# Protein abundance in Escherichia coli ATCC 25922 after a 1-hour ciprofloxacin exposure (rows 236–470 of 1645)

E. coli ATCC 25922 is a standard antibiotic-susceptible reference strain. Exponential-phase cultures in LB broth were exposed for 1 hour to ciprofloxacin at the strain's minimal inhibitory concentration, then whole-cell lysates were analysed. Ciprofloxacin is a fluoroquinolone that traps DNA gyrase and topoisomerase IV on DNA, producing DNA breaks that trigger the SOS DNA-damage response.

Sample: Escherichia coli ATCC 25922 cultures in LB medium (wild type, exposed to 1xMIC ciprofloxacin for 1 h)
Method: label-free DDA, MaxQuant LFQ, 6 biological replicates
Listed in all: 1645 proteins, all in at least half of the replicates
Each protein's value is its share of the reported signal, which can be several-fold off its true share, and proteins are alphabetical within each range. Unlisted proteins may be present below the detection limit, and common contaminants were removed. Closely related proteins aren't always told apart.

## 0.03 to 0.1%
accB
accD
ansB
arcA
aroK
asd
atpC
atpF
atpH
bamC
bamD
bglX
btuB
carB
cdd
clpP
crp
cspG
dacA
dapA
dcrB
degP
dnaJ
dnaN
dsbA
elbB
fabA
fabZ
FAZ83_00715
FAZ83_01960
FAZ83_02135
FAZ83_02390
FAZ83_02920
FAZ83_03200
FAZ83_03245
FAZ83_03255
FAZ83_03810
FAZ83_04395
FAZ83_04735
FAZ83_04755
FAZ83_06205
FAZ83_06795
FAZ83_06800
FAZ83_07530
FAZ83_07960
FAZ83_08310
FAZ83_08455
FAZ83_09050
FAZ83_09270
FAZ83_09705
FAZ83_09830
FAZ83_09940
FAZ83_10045
FAZ83_10970
FAZ83_11005
FAZ83_11045
FAZ83_11120
FAZ83_11195
FAZ83_11285
FAZ83_11785
FAZ83_12400
FAZ83_12425
FAZ83_14110
FAZ83_14675
FAZ83_15015
FAZ83_15400
FAZ83_15990
FAZ83_16065
FAZ83_16710
FAZ83_16740
FAZ83_16750
FAZ83_16890
FAZ83_16925
FAZ83_16935
FAZ83_17515
FAZ83_19355
FAZ83_19360
FAZ83_20435
FAZ83_21505
FAZ83_22680
FAZ83_23150
FAZ83_23520
FAZ83_23545
FAZ83_23645
FAZ83_24085
FAZ83_25510
FAZ83_25580
fecA
fhuA
folE
frdA
ftsY
fur
galE
galF
galU
gcvP
gldA
glmU
glpK
glpQ
gltA
glyQ
gorA
grpE
gshB
helD
hemB
hflC
hflK
hisJ
hisS
hldE
hscA
ihfA
iscR
ispG
ldhA
ldtB
lipA
lpcA
lptD
luxS
malE
malP
manX
mdoG
menB
minD
mpl
mtnN
mutS
narL
nfsB
nifJ
nuoF
nusB
ompX
parC
pepA
pepB
pepN
pepQ
pfkA
pheS
polA
ppiB
prfB
prfC
prmB
psd
ptsG
ptsH
raiA
rbfA
rbsB
rcsB
rhlB
rhlE
rimO
rnb
rpiA
rplR
rpmA
rpmE
rpmF
rpsQ
rsfS
rsmC
rsmG
sdaA
sdhA
secY
seqA
serC
speB
stpA
sucA
sucD
surA
tgt
thiI
tnaA
tolB
topA
tpiA
treC
trmB
trmG
tyrS
ubiE
uvrA
xthA
yajC
yegD
yejK
yfeX
yidC
zapB

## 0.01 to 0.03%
apbC
argF
cptA
cpxR
deoA
deoC
dnaA
era
FAZ83_00875
FAZ83_01445
FAZ83_03615
FAZ83_04960
FAZ83_05260
FAZ83_11775
FAZ83_16505
FAZ83_16735
FAZ83_16965
FAZ83_21130
guaC
hflX
ihfB
lolA
manA
mnmE
mrcB
nadE
plaP
pmbA
pyrH
queA
ribF
rlmI
rodZ
selD
uspA
yeiP